Protein content of wild-type Cryptococcus neoformans var. grubii H99 yeast cells grown in YPD (1 to 235 of 2352)

Wild-type H99 cells of the pathogenic yeast Cryptococcus neoformans, a fluconazole-susceptible reference strain, were grown in rich YPD medium to mid-log phase, then lysed whole and their proteins digested and measured by label-free mass spectrometry. The study used this strain as the susceptible baseline when asking how fluconazole resistance arises and how the mitochondrial unfoldase ClpX contributes to it. Fluconazole blocks ergosterol synthesis, the fungal counterpart of cholesterol, and some enzymes of that pathway depend on heme.

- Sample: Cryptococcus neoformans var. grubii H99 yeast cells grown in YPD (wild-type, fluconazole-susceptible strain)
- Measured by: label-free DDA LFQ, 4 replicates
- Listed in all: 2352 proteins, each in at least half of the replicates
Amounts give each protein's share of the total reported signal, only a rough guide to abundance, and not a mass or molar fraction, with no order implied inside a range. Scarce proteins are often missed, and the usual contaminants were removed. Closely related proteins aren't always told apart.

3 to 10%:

| Gene name | Protein |
| --- | --- |
| CNAG_06125 | Elongation factor 1-alpha |
| SSA1 | Transcriptional coregulator SSA1 |

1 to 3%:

| Symbol | Description |
| --- | --- |
| CNAG_00334 | Hsp75-like protein |
| CNAG_01890 | 5-methyltetrahydropteroyltriglutamate-homocysteine S-methyltransferase |
| CNAG_01984 | Transaldolase |
| CNAG_02974 | Voltage-dependent anion channel protein 2 |
| CNAG_03891 | Hsp60-like protein |
| CNAG_05750 | ATP synthase subunit alpha |
| CNAG_05918 | ATP synthase subunit beta |
| CNAG_06101 | ADP,ATP carrier protein |
| CNAG_06150 | Hsp90-like protein |
| CNAG_06840 | Elongation factor 2 |

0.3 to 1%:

| Gene | Protein name |
| --- | --- |
| CNAG_00061 | Citrate synthase |
| CNAG_00100 | Stress-induced-phosphoprotein 1 |
| CNAG_00116 | Small subunit ribosomal protein S3 |
| CNAG_00417 | Elongation factor 1-gamma |
| CNAG_00483 | Actin |
| CNAG_00640 | 40S ribosomal protein S4 |
| CNAG_00656 | Large subunit ribosomal protein L7e |
| CNAG_01153 | Small subunit ribosomal protein S13e |
| CNAG_01577 | Glutamate dehydrogenase |
| CNAG_01820 | Pyruvate kinase |
| CNAG_01884 | Large subunit ribosomal protein L3 |
| CNAG_01896 | Alcohol dehydrogenase (NADP ) |
| CNAG_01990 | Small subunit ribosomal protein S5 |
| CNAG_02099 | Fatty acid synthase subunit beta, fungi type |
| CNAG_02100 | Fatty acid synthase subunit alpha, fungi type |
| CNAG_02234 | 60S ribosomal protein L6 |
| CNAG_02928 | Large subunit ribosomal protein L5e |
| CNAG_03007 | Uncharacterized protein |
| CNAG_03072 | Enolase |
| CNAG_03225 | Malate dehydrogenase |
| CNAG_03358 | Phosphoglycerate kinase |
| CNAG_03482 | Peroxiredoxin (Alkyl hydroperoxide reductase subunit C) |
| CNAG_03621 | Peptidyl-prolyl cis-trans isomerase |
| CNAG_03780 | Small subunit ribosomal protein S16 |
| CNAG_04601 | Serine hydroxymethyltransferase |
| CNAG_04640 | ATP-citrate synthase |
| CNAG_04726 | 60S ribosomal protein L20 |
| CNAG_04762 | Large subunit ribosomal protein L4e |
| CNAG_04883 | Small subunit ribosomal protein S18 |
| CNAG_05199 | Chaperone DnaK |
| CNAG_05235 | Protein BMH2 |
| CNAG_05465 | Guanine nucleotide-binding protein subunit beta-like protein |
| CNAG_05555 | Large subunit ribosomal protein L7Ae |
| CNAG_05725 | Ketol-acid reductoisomerase, mitochondrial |
| CNAG_05762 | Large subunit acidic ribosomal protein P2 |
| CNAG_06095 | Large subunit ribosomal protein L13e |
| CNAG_06113 | HABP4_PAI-RBP1 domain-containing protein |
| CNAG_06208 | Heat shock 70kDa protein 4 |
| CNAG_06377 | Solute carrier family 25 (Mitochondrial phosphate transporter), member 3 |
| CNAG_06400 | Plasma membrane ATPase |
| CNAG_06443 | Glucose-regulated protein |
| CNAG_06447 | Large subunit ribosomal protein L22 |
| CNAG_06605 | Small subunit ribosomal protein S2 |
| CNAG_06699 | Glyceraldehyde-3-phosphate dehydrogenase |
| CNAG_06770 | Fructose-bisphosphate aldolase |
| CNAG_07373 | Carbamoyl-phosphate synthase, large subunit |
| CNAG_07445 | Transketolase |
| CNAG_07561 | 6-phosphogluconate dehydrogenase, decarboxylating |
| CNE1 | Calnexin |
| RPS0 | 40S ribosomal protein S0 |
| RPS1 | 40S ribosomal protein S1 |
| TEF3 | Elongation factor 3 |

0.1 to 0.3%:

| Gene name | Description |
| --- | --- |
| ADE16 | Bifunctional purine biosynthesis protein ADE16 |
| ADK1 | Adenylate kinase |
| CNAG_00034 | Large subunit ribosomal protein L9e |
| CNAG_00065 | Ran-binding protein 1 |
| CNAG_00136 | Ubiquitin-activating enzyme E1 |
| CNAG_00237 | 3-isopropylmalate dehydratase |
| CNAG_00256 | Aspartate-semialdehyde dehydrogenase |
| CNAG_00305 | Chaperone activator, variant |
| CNAG_00370 | Polyubiquitin |
| CNAG_00418 | S-adenosylmethionine synthase |
| CNAG_00441 | Inosine-5-monophosphate dehydrogenase |
| CNAG_00534 | Uncharacterized protein |
| CNAG_00626 | Uncharacterized protein |
| CNAG_00655 | Large subunit acidic ribosomal protein P1 |
| CNAG_00672 | Small subunit ribosomal protein S11 |
| CNAG_00703 | Large subunit ribosomal protein L31e |
| CNAG_00716 | Cytochrome c |
| CNAG_00771 | Large subunit ribosomal protein L29 |
| CNAG_00779 | Large subunit ribosomal protein L27e |
| CNAG_00785 | ATP-dependent RNA helicase eIF4A |
| CNAG_00788 | NADH dehydrogenase |
| CNAG_00821 | Large subunit ribosomal protein L34e |
| CNAG_00886 | Adenosylhomocysteinase |
| CNAG_00930 | Argininosuccinate synthase |
| CNAG_00935 | DNA-binding protein |
| CNAG_00990 | F-type H-transporting ATPase subunit H |
| CNAG_00992 | Homocitrate synthase, mitochondrial |
| CNAG_01120 | Acetyltransferase component of pyruvate dehydrogenase complex |
| CNAG_01137 | Aconitate hydratase, mitochondrial |
| CNAG_01152 | 40S ribosomal protein S6 |
| CNAG_01170 | Small subunit ribosomal protein S17 |
| CNAG_01204 | ATP synthase F1, delta subunit |
| CNAG_01224 | Large subunit ribosomal protein L18-A |
| CNAG_01300 | 40S ribosomal protein S21 |
| CNAG_01404 | Hsp71-like protein |
| CNAG_01428 | Eukaryotic translation initiation factor 5A |
| CNAG_01446 | Heat shock protein 9/12 |
| CNAG_01480 | Large subunit ribosomal protein L12 |
| CNAG_01486 | Ribosomal protein L15 |
| CNAG_01558 | Chlorophyll synthesis pathway protein BchC |
| CNAG_01586 | F-type H-transporting ATPase subunit B |
| CNAG_01628 | Small subunit ribosomal protein S20 |
| CNAG_01648 | Histone H4 |
| CNAG_01750 | Hsp72-like protein |
| CNAG_01761 | MARVEL domain-containing protein |
| CNAG_01840 | Tubulin beta chain |
| CNAG_01976 | Large subunit ribosomal protein L23 |
| CNAG_01991 | Cytochrome c oxidase subunit 4 |
| CNAG_02035 | Triosephosphate isomerase |
| CNAG_02133 | 6-phosphogluconolactonase |
| CNAG_02144 | Ribosomal protein |
| CNAG_02182 | D-lactaldehyde dehydrogenase |
| CNAG_02257 | GTP-binding nuclear protein |
| CNAG_02285 | Nucleoside diphosphate kinase |
| CNAG_02330 | Large subunit ribosomal protein L21e |
| CNAG_02331 | Small subunit ribosomal protein S9 |
| CNAG_02440 | Cation-transporting ATPase |
| CNAG_02485 | ATP synthase subunit gamma |
| CNAG_02545 | Inorganic pyrophosphatase |
| CNAG_02714 | Elongation factor 1-beta |
| CNAG_02748 | UTP--glucose-1-phosphate uridylyltransferase |
| CNAG_02801 | Thioredoxin |
| CNAG_02843 | RRM domain-containing protein |
| CNAG_02880 | Obg-like ATPase 1 |
| CNAG_02943 | Cytoplasmic protein |
| CNAG_02994 | AMPK1_CBM domain-containing protein |
| CNAG_03000 | Small subunit ribosomal protein S19e |
| CNAG_03053 | Large subunit ribosomal protein L23 |
| CNAG_03198 | 40S ribosomal protein S8 |
| CNAG_03263 | Elongation factor Tu |
| CNAG_03283 | Large subunit ribosomal protein L24e |
| CNAG_03303 | 40S ribosomal protein S27 |
| CNAG_03322 | UDP-glucuronate decarboxylase |
| CNAG_03507 | Mitochondrial-processing peptidase subunit beta |
| CNAG_03510 | 60S ribosomal protein L36 |
| CNAG_03577 | 60S acidic ribosomal protein P0 |
| CNAG_03629 | NADH dehydrogenase (Quinone), G subunit |
| CNAG_03722 | RAN protein binding protein |
| CNAG_03725 | dTDP-4-dehydrorhamnose reductase |
| CNAG_03739 | Large subunit ribosomal protein L10-like |
| CNAG_03787 | Tubulin alpha chain |
| CNAG_03892 | Chaperonin GroES |
| CNAG_03916 | Glucose-6-phosphate isomerase |
| CNAG_03944 | Chaperone regulator |
| CNAG_03983 | Oxidoreductase |
| CNAG_04011 | Large subunit ribosomal protein L37a |
| CNAG_04021 | Large subunit ribosomal protein L24 |
| CNAG_04028 | RNA binding protein |
| CNAG_04068 | Large subunit ribosomal protein L28e |
| CNAG_04082 | Proline-tRNA ligase |
| CNAG_04189 | Succinate dehydrogenase [ubiquinone] flavoprotein subunit, mitochondrial |
| CNAG_04327 | K Homology domain-containing protein |
| CNAG_04441 | Polyadenylate-binding protein |
| CNAG_04445 | 40S ribosomal protein S7 |
| CNAG_04448 | Ribosomal protein L19 |
| CNAG_04637 | Multiprotein-bridging factor 1 |
| CNAG_04799 | Large subunit ribosomal protein L14e |
| CNAG_04851 | Transitional endoplasmic reticulum ATPase |
| CNAG_04904 | Clathrin heavy chain |
| CNAG_04969 | UDP-glucose 6-dehydrogenase |
| CNAG_04973 | Importin N-terminal domain-containing protein |
| CNAG_05068 | GTP-binding protein ypt1 |
| CNAG_05070 | Sulfite reductase (NADPH) hemoprotein, beta-component |
| CNAG_05232 | Large subunit ribosomal protein L8 |
| CNAG_05437 | Nascent polypeptide-associated complex subunit beta |
| CNAG_05462 | Cytochrome b5 reductase |
| CNAG_05525 | 40S ribosomal protein S26 |
| CNAG_05592 | Potassium/sodium efflux P-type ATPase, fungal-type |
| CNAG_05638 | DLH domain-containing protein |
| CNAG_05753 | N-acetyl-gamma-glutamyl-phosphate reductase |
| CNAG_05759 | Acetyl-CoA carboxylase/biotin carboxylase |
| CNAG_05814 | Small subunit ribosomal protein S10e |
| CNAG_05904 | Small subunit ribosomal protein S14 |
| CNAG_05907 | Pyruvate carboxylase |
| CNAG_05932 | Peptidyl-prolyl cis-trans isomerase D |
| CNAG_06112 | Carbamoyl-phosphate synthase arginine-specific large chain |
| CNAG_06123 | Leucine-tRNA ligase |
| CNAG_06220 | Allergen |
| CNAG_06231 | Large subunit ribosomal protein L13 |
| CNAG_06240 | Protein disulfide-isomerase |
| CNAG_06313 | Phosphoglucomutase |
| CNAG_06576 | Allergen |
| CNAG_06745 | Histone H3 |
| CNAG_06746 | Histone H2B |
| CNAG_06811 | Large subunit ribosomal protein L22e |
| CNAG_06900 | 2,3-bisphosphoglycerate-independent phosphoglycerate mutase |
| CNAG_06908 | Pyridoxal biosynthesis lyase pdxS |
| CNAG_07004 | Dihydrolipoyl dehydrogenase |
| CNAG_07347 | Heat shock protein |
| CNAG_07363 | Isocitrate dehydrogenase |
| CNAG_07487 | ATP synthase subunit d, mitochondrial |
| CNAG_07558 | CS domain-containing protein |
| CNAG_07660 | Pyruvate dehydrogenase E1 component subunit alpha |
| CNAG_07746 | Methylenetetrahydrofolate dehydrogenase (NADP) |
| CNAG_07810 | MICOS complex subunit MIC60 |
| CNAG_07839 | Large subunit ribosomal protein L11 |
| COII | Cytochrome c oxidase subunit 2 |
| FRR1 | FK506-binding protein 1 |
| HAM1 | Putative cell signaling protein HAM1 |
| MET3 | Sulfate adenylyltransferase |
| QCR2 | Cytochrome b-c1 complex subunit 2, mitochondrial |
| SOD1 | Superoxide dismutase [Cu-Zn] |
| TIF3 | Probable eukaryotic translation initiation factor 4H |
| TIF32 | Eukaryotic translation initiation factor 3 subunit A |

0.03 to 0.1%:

| Gene name | Protein |
| --- | --- |
| CNAG_00287 | Cytoplasmic protein |
| CNAG_00891 | ATP-binding cassette, subfamily F, member 2 |
| CNAG_01164 | Glutamine-fructose-6-phosphate transaminase (Isomerizing) |
| CNAG_01361 | Importin subunit alpha |
| CNAG_01557 | Calmodulin |
| CNAG_01657 | Fumarate hydratase, mitochondrial |
| CNAG_02326 | V-type proton ATPase catalytic subunit A |
| CNAG_02359 | 40S ribosomal protein S25 |
| CNAG_02404 | Nuclear segregation protein Bfr1 |
| CNAG_02418 | Asparagine-tRNA ligase |
| CNAG_02673 | NAD dependent epimerase/dehydratase |
| CNAG_02710 | T-complex protein 1 subunit gamma |
| CNAG_02761 | Inorganic phosphate transporter pho88 |
| CNAG_03143 | Uncharacterized protein |
| CNAG_03245 | Glucose-6-phosphate 1-dehydrogenase |
| CNAG_03476 | Spermidine synthase |
| CNAG_03554 | Coatomer subunit alpha |
| CNAG_03674 | Oxoglutarate dehydrogenase (Succinyl-transferring), E1 component |
| CNAG_03861 | Cytochrome c oxidase subunit 5a |
| CNAG_04985 | Nascent polypeptide-associated complex subunit alpha |
| CNAG_05826 | Translation elongation factor Tu |
| CNAG_06106 | Chaperone regulator |
| CNAG_06144 | Cytoplasmic protein |
| CNAG_06849 | Saccharopine dehydrogenase |
| CNAG_07676 | ATP-dependent RNA helicase DBP2-A |
| CNAG_07745 | Alcohol dehydrogenase, propanol-preferring |
| INO1 | Inositol-3-phosphate synthase |

The most abundant proteins are those expected of a rapidly growing yeast. They include translation elongation factors 1-alpha, 2 and the fungus-specific factor 3, and the Hsp70, Hsp90 and Hsp60 chaperones. The SSA1 entry is an Hsp70 chaperone despite its listed name. Mitochondrial ATP synthase subunits, the ADP/ATP carrier and the porin VDAC are also high, along with pentose phosphate enzymes such as transaldolase, transketolase and 6-phosphogluconate dehydrogenase, and methionine synthase.